Pseudomonas putida PP_0116 Lipoprotein, putative [Q88RL3]

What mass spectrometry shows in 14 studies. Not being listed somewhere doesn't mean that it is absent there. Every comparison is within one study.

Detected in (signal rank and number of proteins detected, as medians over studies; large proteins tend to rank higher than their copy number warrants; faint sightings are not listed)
cultured cells	rank 820 of 2000 (14 studies, middle half 520 to 930)

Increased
48 h vs 8 h in deepwell plates [Pseudomonas putida KT2440 engineered strain 2595]: 1.7x (n=3)
48 h vs 8 h in tubes [Pseudomonas putida KT2440 engineered strain 2595]: 2x (n=3)